Rattus norvegicus Luc7l3 Luc7-like protein

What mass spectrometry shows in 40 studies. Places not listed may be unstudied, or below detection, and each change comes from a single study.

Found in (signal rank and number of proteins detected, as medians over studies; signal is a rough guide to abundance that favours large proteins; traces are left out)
- R28 cells; no. 390 of 4200 (1 study)
- INS-1 cells; no. 1100 of 5000 (1 study)
- cultured neuronal cells; no. 1400 of 6300 (1 study)
- INS-1E cells; no. 1400 of 6300 (2 studies, 1400 to 1500)
- thymus; no. 1100 of 3800 (1 study)
- oligodendrocyte precursor cells; no. 1200 of 3400 (1 study)
- cortical neurons; no. 1600 of 4700 (1 study)
- heart primordium; no. 2200 of 7200 (1 study)
- neurointermediate lobe of pituitary; no. 2400 of 7400 (2 studies, 2300 to 2500)
- lung; no. 2400 of 7600 (2 studies, 2200 to 2700)
- astrocytes; no. 1700 of 3700 (1 study)
- cardiomyocytes; no. 1900 of 4000 (3 studies, 1400 to 2000)
- primitive heart tube; no. 2600 of 7100 (1 study)
- testis; no. 2300 of 5600 (1 study)
- PC12 cells; no. 1900 of 3600 (1 study)
- RCS cells; no. 1800 of 3400 (1 study)
- hippocampus; no. 2100 of 4400 (3 studies, 2000 to 3900)
- atrial cardiomyocytes; no. 2100 of 4400 (1 study)
- bone marrow mesenchymal stromal cells; no. 2900 of 7300 (1 study)
- prostate; no. 2200 of 3900 (1 study)
- medial prefrontal cortex; no. 2400 of 4500 (1 study)
- submandibular gland; no. 2500 of 4700 (1 study)
- heart; no. 2500 of 4400 (3 studies, 2000 to 2700)
- NR8383 cells; no. 3000 of 6000 (1 study)
- glomerulus; no. 3200 of 6200 (1 study)
- spermatids; no. 2800 of 4200 (1 study)
- kidney; no. 3500 of 6500 (2 studies, 2800 to 4300)
- spermatocytes; no. 2900 of 4300 (1 study)
- left ventricle; no. 3300 of 5400 (1 study)
- right atrium; no. 3400 of 5700 (1 study)
- right ventricle; no. 3300 of 5300 (1 study)
- kidney tubules; no. 3700 of 5900 (1 study)
- liver; no. 3500 of 5200 (2 studies, 2200 to 4800)
- left atrium; no. 3800 of 5600 (1 study)

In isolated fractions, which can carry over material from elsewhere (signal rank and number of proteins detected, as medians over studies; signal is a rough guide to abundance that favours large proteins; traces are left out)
- INS-1E cells, nucleus; no. 450 of 9300 (1 study)
- forebrain, nucleus; no. 220 of 850 (1 study)
- INS-1E cells, membranes; no. 890 of 9300 (1 study)

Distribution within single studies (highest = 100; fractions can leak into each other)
- fractions of INS-1E cells: nucleus 100, membranes 26, whole 15, cytoplasm 2

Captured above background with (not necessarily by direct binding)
- streptavidin pull-downs of biotinylated proteins from cultured rat cortical neurons expressing BioID2 fusions; TTBK2 pull-down vs GFP control: 2x (n=3)

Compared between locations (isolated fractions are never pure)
- femoral bone tissue of rats; defect callus with scaffold vs contralateral bone, diabetic rats, 21 days: 1.4x lower (n=4)
- Rattus norvegicus INS-1E cells; cytoplasm vs total lysate: 12x lower (n=3)
- Rattus norvegicus INS-1E cells; nucleus vs total lysate: 6.2x higher (n=3)

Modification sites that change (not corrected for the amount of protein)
- S414 phosphorylation (D3ZFB2): differentiated rat L6 myotubes; hyperosmotic stress vs untreated: 2.1x lower (n=3)